Schizosaccharomyces pombe dbp3, ATP-dependent RNA helicase dbp3

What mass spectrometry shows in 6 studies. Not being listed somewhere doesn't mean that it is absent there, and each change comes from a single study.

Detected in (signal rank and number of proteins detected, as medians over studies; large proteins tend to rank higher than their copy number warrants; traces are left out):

cultured cells; #500 of 2400 (4 studies, 430 to 1400)

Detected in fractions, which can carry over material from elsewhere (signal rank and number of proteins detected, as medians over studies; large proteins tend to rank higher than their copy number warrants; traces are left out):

cultured cells, culture medium; #480 of 2800 (1 study)

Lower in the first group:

thiamine (6 h, slp1 repression) vs 0 h [fission yeast p41-nmt1:slp1 cells grown in EMM]: 1.6x (n=4)
phosphate-free medium for 4 h vs before starvation [Schizosaccharomyces pombe whole-cell lysates]: 1.7x
phosphate-free medium for 8 h vs before starvation [Schizosaccharomyces pombe whole-cell lysates]: 2.3x
phosphate-free medium for 12 h vs before starvation [Schizosaccharomyces pombe whole-cell lysates]: 3.1x
phosphate-free medium for 24 h vs before starvation [Schizosaccharomyces pombe whole-cell lysates]: 3.3x
phosphate starvation for 12 h vs phosphate-replete medium [culture medium of Schizosaccharomyces pombe cells grown in defined synthetic medium for 12 h]: 1.5x (n=3)